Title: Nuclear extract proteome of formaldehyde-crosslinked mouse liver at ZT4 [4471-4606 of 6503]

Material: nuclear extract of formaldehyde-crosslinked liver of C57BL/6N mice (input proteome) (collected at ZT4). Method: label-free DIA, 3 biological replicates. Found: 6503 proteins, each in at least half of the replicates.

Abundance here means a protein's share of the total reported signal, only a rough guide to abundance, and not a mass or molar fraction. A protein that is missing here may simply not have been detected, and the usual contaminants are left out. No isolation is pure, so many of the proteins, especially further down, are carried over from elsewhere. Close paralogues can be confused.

Enhancer of mRNA-decapping protein 3 (Edc3) [Q8K2D3]  9.8 ppm, usual location: cytoplasm and p-body
Vacuolar-sorting protein SNF8 (Snf8) [Q9CZ28]  9.8 ppm, usual location: cytoplasm and endosome membrane
WD repeat domain phosphoinositide-interacting protein 2 (Wipi2) [Q80W47]  9.8 ppm, usual location: preautophagosomal structure membrane
Tudor-interacting repair regulator protein (Nudt16l1) [Q8VHN8]  9.8 ppm, usual location: nucleus
Serine/threonine-protein phosphatase 2A 56 kDa regulatory subunit epsilon isoform (Ppp2r5e) [Q61151]  9.8 ppm, usual location: cytoplasm
Testis-expressed protein 264 homolog (Tex264) [E9Q137]  9.8 ppm, usual location: endoplasmic reticulum and cytoplasmic vesicle
Inositol monophosphatase 1 (Impa1) [O55023]  9.8 ppm, usual location: cytoplasm
Putative phospholipase B-like 2 (Plbd2) [Q3TCN2]  9.8 ppm, usual location: lysosome
Protein Niban 2 (Niban2) [Q8R1F1]  9.8 ppm, usual location: cytoplasm and cytosol
Tetratricopeptide repeat protein 17 (Ttc17) [E9PVB5]  9.8 ppm, usual location: cytoplasm and cell membrane
Golgin subfamily A member 1 (Golga1) [Q9CW79]  9.8 ppm, usual location: Golgi and cytoplasmic vesicle
Nestin (Nes) [Q6P5H2]  9.8 ppm
MORF4 family-associated protein 1 (Mrfap1) [Q9CQL7]  9.8 ppm, usual location: nucleus and cytoplasm
Vacuolar protein sorting-associated protein 26C (Vps26c) [O35075]  9.8 ppm, usual location: endosome
Myotubularin-related protein 9 (Mtmr9) [Q9Z2D0]  9.8 ppm, usual location: cytoplasm and cell projection
Fatty acid-binding protein, brain (Fabp7) [P51880]  9.8 ppm, usual location: cytoplasm
Folylpolyglutamate synthase, mitochondrial (Fpgs) [P48760]  9.7 ppm, usual location: mitochondrion and cytoplasm
Lariat debranching enzyme (Dbr1) [Q923B1]  9.7 ppm, usual location: nucleus
ATP-dependent RNA helicase DDX51 (Ddx51) [Q6P9R1]  9.7 ppm, usual location: nucleus and nucleolus
Predicted gene, 17949 (Gm17949) [A0A1B0GRV7]  9.7 ppm
Influenza virus NS1A-binding protein homolog (Ivns1abp) [Q920Q8]  9.7 ppm, usual location: cytoplasm and cytoskeleton
Integrator complex subunit 9 (Ints9) [Q8K114]  9.7 ppm, usual location: nucleus and cytoplasm
Nitric oxide synthase-interacting protein (Nosip) [Q9D6T0]  9.7 ppm, usual location: cytoplasm and nucleus
Oxysterol-binding protein-related protein 10 (Osbpl10) [S4R1M9]  9.7 ppm, usual location: cytoplasm and cytoskeleton
Mitoguardin 2 (Miga2) [Q8BK03]  9.7 ppm, usual location: mitochondrion
NADH-ubiquinone oxidoreductase chain 1 (Mtnd1) [P03888]  9.7 ppm, usual location: mitochondrion
HEAT repeat-containing protein 3 (Heatr3) [Q8BQM4]  9.7 ppm
Ubiquitin carboxyl-terminal hydrolase 16 (Usp16) [Q99LG0]  9.7 ppm, usual location: nucleus and cytoplasm
non-specific serine/threonine protein kinase (Trp53rka) [Q5U452]  9.7 ppm, detected in 2 of 3
Nucleolar GTP-binding protein 2 (Gnl2) [Q99LH1]  9.7 ppm, usual location: nucleus and nucleolus
Ribosomal biogenesis protein LAS1L (Las1l) [A2BE28]  9.7 ppm, usual location: nucleus and nucleolus
CCAAT/enhancer-binding protein zeta (Cebpz) [P53569]  9.7 ppm, usual location: nucleus
General transcription and DNA repair factor IIH helicase subunit XPD (Ercc2) [O08811]  9.7 ppm, usual location: nucleus and cytoplasm
Calcium/calmodulin-dependent protein kinase type II subunit gamma (Camk2g) [Q923T9]  9.7 ppm, usual location: sarcoplasmic reticulum membrane
Coagulation factor V (F5) [O88783]  9.7 ppm, usual location: secreted
Polyprenol dehydrogenase (Dhrsx) [Q8VBZ0]  9.6 ppm, usual location: lipid droplet and secreted
Tapasin-related protein (Tapbpl) [Q8VD31]  9.6 ppm, usual location: cell membrane and endoplasmic reticulum
Importin subunit alpha-1 (Kpna2) [P52293]  9.6 ppm, usual location: cytoplasm and nucleus
Evolutionarily conserved signaling intermediate in Toll pathway, mitochondrial (Ecsit) [Q9QZH6]  9.6 ppm, usual location: cytoplasm and nucleus
Tubulin beta-1 chain (Tubb1) [A2AQ07]  9.6 ppm, usual location: cytoplasm and cytoskeleton
Chromatin modification-related protein MEAF6 (Meaf6) [Q2VPQ9]  9.6 ppm, usual location: nucleus and nucleolus
Plasmalemma vesicle-associated protein (Plvap) [Q91VC4]  9.6 ppm, usual location: cell membrane and membrane
Histamine N-methyltransferase (Hnmt) [Q91VF2]  9.6 ppm, usual location: cytoplasm
Nucleolar protein 14 (Nop14) [Q8R3N1]  9.6 ppm, usual location: nucleus and nucleolus
RNA exonuclease 4 (Rexo4) [Q6PAQ4]  9.6 ppm, usual location: nucleus and nucleolus
Transmembrane 9 superfamily member 2 (Tm9sf2) [P58021]  9.6 ppm, usual location: endosome membrane and Golgi
Mediator of RNA polymerase II transcription subunit 10 (Med10) [Q9CXU0]  9.6 ppm, usual location: nucleus
Endoglin (Eng) [Q63961]  9.6 ppm, usual location: cell membrane
Trans-Golgi network integral membrane protein 1 (Tgoln1) [Q62313]  9.6 ppm, usual location: cell membrane and Golgi
Zinc finger MIZ domain-containing protein 1 (Zmiz1) [Q6P1E1]  9.6 ppm, usual location: nucleus and nucleoplasm
UDP-N-acetylhexosamine pyrophosphorylase-like protein 1 (Uap1l1) [Q3TW96]  9.6 ppm
Interferon-induced very large GTPase 1 (Gvin1) [Q80SU7]  9.6 ppm, usual location: cytoplasm and cytosol
Mitogen-activated protein kinase 8 (Mapk8) [Q91Y86]  9.6 ppm, usual location: cytoplasm and nucleus
Rab-like protein 3 (Rabl3) [Q9D4V7]  9.6 ppm
CD5 antigen-like (Cd5l) [Q9QWK4]  9.6 ppm, usual location: secreted and cytoplasm
Protein kinase C epsilon type (Prkce) [P16054]  9.6 ppm, usual location: cytoplasm and cytoskeleton
Enolase 4 (Eno4) [Q8C042]  9.6 ppm
RNA binding motif protein 6 (Rbm6) [S4R1W5]  9.5 ppm
Pescadillo homolog (Pes1) [Q9EQ61]  9.5 ppm, usual location: nucleus and nucleolus
Large ribosomal subunit protein bL35m (Mrpl35) [Q9CQL6]  9.5 ppm, usual location: mitochondrion
Dimethylaniline monooxygenase [N-oxide-forming] 4 (Fmo4) [Q8VHG0]  9.5 ppm, usual location: microsome membrane and endoplasmic reticulum
Transcription initiation factor TFIID subunit 12 (Taf12) [Q8VE65]  9.5 ppm, usual location: nucleus
NEDD8-activating enzyme E1 regulatory subunit (Nae1) [Q8VBW6]  9.5 ppm, usual location: cell membrane
Ral guanine nucleotide dissociation stimulator-like 2 (Rgl2) [Q61193]  9.5 ppm
Protein SSXT (Ss18) [Q62280]  9.5 ppm, usual location: nucleus
WD repeat and FYVE domain-containing protein 1 (Wdfy1) [E9Q4P1]  9.5 ppm, detected in 2 of 3, usual location: early endosome
Vang-like protein 2 (Vangl2) [Q91ZD4]  9.5 ppm, usual location: cell membrane
Trinucleotide repeat-containing gene 6B protein (Tnrc6b) [Q8BKI2]  9.5 ppm, usual location: cytoplasm and p-body
Hsp90 co-chaperone Cdc37-like 1 (Cdc37l1) [Q9CZP7]  9.5 ppm, usual location: cytoplasm
Ubiquitin-like protein 7 (Ubl7) [Q91W67]  9.5 ppm
RCC1-like G exchanging factor-like protein (Rcc1l) [Q9CYF5]  9.5 ppm, detected in 2 of 3, usual location: mitochondrion
TSC22 domain family protein 3 (Tsc22d3) [Q9Z2S7]  9.5 ppm, usual location: cytoplasm and nucleus
GTP-binding protein 10 (Gtpbp10) [Q8K013]  9.5 ppm, usual location: nucleus and nucleolus
Vacuolar protein sorting-associated protein 41 homolog (Vps41) [Q5KU39]  9.4 ppm, usual location: endosome membrane and late endosome membrane
Dimethyladenosine transferase (Dimt1) [Q9D0D4]  9.4 ppm, usual location: nucleus and nucleoplasm
Chromodomain-helicase-DNA-binding protein 2 (Chd2) [E9PZM4]  9.4 ppm, usual location: nucleus
Coagulation factor VII (F7) [P70375]  9.4 ppm, usual location: secreted
Methylosome protein WDR77 (Wdr77) [Q99J09]  9.4 ppm, usual location: nucleus and cytoplasm
NF-kappa-B inhibitor-interacting Ras-like protein 2 (Nkiras2) [Q9CR56]  9.4 ppm, usual location: cytoplasm
Suppressor of IKBKE 1 (Sike1) [Q9CPR7]  9.4 ppm, usual location: cytoplasm
Four and a half LIM domains protein 3 (Fhl3) [Q9R059]  9.4 ppm, usual location: nucleus and cytoplasm
E3 ubiquitin-protein ligase Hakai (Cbll1) [Q9JIY2]  9.4 ppm, usual location: nucleus and nucleoplasm
Dimethylaniline monooxygenase [N-oxide-forming] 2 (Fmo2) [Q8K2I3]  9.4 ppm, usual location: microsome membrane and endoplasmic reticulum
Semaphorin-4G (Sema4g) [Q9WUH7]  9.4 ppm, usual location: cell membrane
Maspardin (Spg21) [Q9CQC8]  9.4 ppm, usual location: cytoplasm
RAS p21 protein activator 1 (Rasa1) [E9PYG6]  9.4 ppm
Exocyst complex component 8 (Exoc8) [Q6PGF7]  9.4 ppm, usual location: cytoplasm and perinuclear region
Transforming growth factor beta-1-induced transcript 1 protein (Tgfb1i1) [Q62219]  9.4 ppm, usual location: cell junction and focal adhesion
S1 RNA-binding domain-containing protein 1 (Srbd1) [Q497V5]  9.4 ppm
Peroxisome biogenesis factor 2 (Pex2) [P55098]  9.3 ppm, usual location: peroxisome
ATPase PAAT (Paat) [Q9D2Q3]  9.3 ppm, detected in 2 of 3, usual location: cytoplasm and mitochondrion
DNA replication licensing factor MCM2 (Mcm2) [P97310]  9.3 ppm, usual location: nucleus and chromosome
Transmembrane protein 9B (Tmem9b) [Q9JJR8]  9.3 ppm, usual location: lysosome and early endosome membrane
Src kinase-associated phosphoprotein 2 (Skap2) [Q3UND0]  9.3 ppm, usual location: cytoplasm
Glycolipid transfer protein domain-containing protein 2 (Gltpd2) [Q8K0R6]  9.3 ppm
Dolichyl-phosphate beta-glucosyltransferase (Alg5) [Q9DB25]  9.3 ppm, usual location: endoplasmic reticulum
5-cytosine rRNA methyltransferase NSUN4 (Nsun4) [Q9CZ57]  9.3 ppm, usual location: mitochondrion
Myomegalin (Pde4dip) [Q80YT7]  9.3 ppm, usual location: cytoplasm and cytoskeleton
Transcription factor Sp1 (Sp1) [O89090]  9.3 ppm, usual location: nucleus and cytoplasm
F-box only protein 11 (Fbxo11) [Q7TPD1]  9.3 ppm, usual location: nucleus and chromosome
Protein FAM3C (Fam3c) [Q91VU0]  9.3 ppm, usual location: secreted and cytoplasmic vesicle
Transcription factor Sp2 (Sp2) [Q9D2H6]  9.3 ppm, usual location: nucleus
DDB1- and CUL4-associated factor 5 (Dcaf5) [Q80T85]  9.3 ppm
Rho GTPase-activating protein 7 (Dlc1) [Q9R0Z9]  9.3 ppm, usual location: cytoplasm and cell junction
WD repeat-containing protein 81 (Wdr81) [Q5ND34]  9.3 ppm, usual location: early endosome membrane and late endosome membrane
Syndecan-4 (Sdc4) [O35988]  9.3 ppm, usual location: membrane and secreted
Protein deacetylase HDAC6 (Hdac6) [Q9Z2V5]  9.3 ppm, usual location: cytoplasm and cytoskeleton
Upstream stimulatory factor 2 (Usf2) [Q64705]  9.3 ppm, usual location: nucleus
Inositol hexakisphosphate and diphosphoinositol-pentakisphosphate kinase 2 (Ppip5k2) [Q6ZQB6]  9.3 ppm, usual location: cytoplasm and cytosol
Glycerophosphocholine phosphodiesterase GPCPD1 (Gpcpd1) [Q8C0L9]  9.3 ppm, usual location: cytoplasm and cytosol
Uridine phosphorylase 1 (Upp1) [P52624]  9.3 ppm
Gamma-aminobutyric acid receptor-associated protein (Gabarap) [Q9DCD6]  9.3 ppm, usual location: cytoplasmic vesicle and autophagosome membrane
GA-binding protein subunit beta-2 (Gabpb2) [P81069]  9.3 ppm, usual location: nucleus
Centrin-3 (Cetn3) [O35648]  9.3 ppm, usual location: cytoplasm and cytoskeleton
UBX domain-containing protein 7 (Ubxn7) [Q6P5G6]  9.2 ppm, usual location: nucleus
GDP-Man:Man(3)GlcNAc(2)-PP-Dol alpha-1,2-mannosyltransferase (Alg11) [Q3TZM9]  9.2 ppm, usual location: endoplasmic reticulum
5'-3' exoribonuclease 1 (Xrn1) [P97789]  9.2 ppm, usual location: cytoplasm
Guanylate-binding protein 2 (Gbp2) [Q9Z0E6]  9.2 ppm, usual location: cytoplasmic vesicle membrane and Golgi
Serine/threonine-protein phosphatase 2A 55 kDa regulatory subunit B delta isoform (Ppp2r2d) [Q925E7]  9.2 ppm, usual location: cytoplasm
Coiled-coil-helix-coiled-coil-helix domain-containing protein 5 (Chchd5) [Q9CQP3]  9.2 ppm, usual location: mitochondrion
Sorting nexin-33 (Snx33) [Q4VAA7]  9.2 ppm, usual location: cytoplasm and cytosol
Actin-histidine N-methyltransferase (Setd3) [Q91WC0]  9.2 ppm, usual location: cytoplasm and nucleus
Exosome complex component RRP43 (Exosc8) [Q9D753]  9.2 ppm, usual location: cytoplasm and nucleus
Myosin-8 (Myh8) [P13542]  9.2 ppm, detected in 2 of 3, usual location: cytoplasm and myofibril
Dynactin subunit 4 (Dctn4) [Q8CBY8]  9.2 ppm, usual location: cytoplasm and cytoskeleton
ATPase family AAA domain-containing protein 5 (Atad5) [Q4QY64]  9.2 ppm, usual location: nucleus
3-ketodihydrosphingosine reductase (Kdsr) [Q6GV12]  9.2 ppm, usual location: endoplasmic reticulum
Protein S100-A6 (S100a6) [P14069]  9.2 ppm, usual location: nucleus and cytoplasm
Protein zyg-11 homolog B (Zyg11b) [Q3UFS0]  9.2 ppm
Transport and Golgi organization 2 homolog (Tango2) [P54797]  9.2 ppm, usual location: cytoplasm and mitochondrion
LIM/homeobox protein Lhx5 (Lhx5/Lhx1) [P61375]  9.2 ppm, detected in 2 of 3, usual location: nucleus
RPA-interacting protein (Rpain) [Q9CWY9]  9.1 ppm, usual location: nucleus
Pentatricopeptide repeat-containing protein 2, mitochondrial (Ptcd2) [Q8R3K3]  9.1 ppm, usual location: mitochondrion
Metal transporter CNNM3 (Cnnm3) [Q32NY4]  9.1 ppm, usual location: cell membrane
Methyltransferase HEMK2 (Hemk2) [Q6SKR2]  9.1 ppm, usual location: nucleus
Unconventional myosin-VIIa (Myo7a) [P97479]  9.1 ppm, usual location: cytoplasm and cell cortex